Aleuritic acid

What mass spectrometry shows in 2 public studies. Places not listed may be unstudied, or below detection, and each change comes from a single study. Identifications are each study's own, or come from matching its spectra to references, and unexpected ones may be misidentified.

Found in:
• cecal contents (Mus musculus): 1 study
• cecal contents (Mus musculus with Eggerthella lenta): 1 study
• small intestine contents (Mus musculus): 1 study
• small intestine contents (Mus musculus with Eggerthella lenta): 1 study
• small intestine lumen (microbial community with Homo sapiens): 1 study
• stool (microbial community with Homo sapiens): 1 study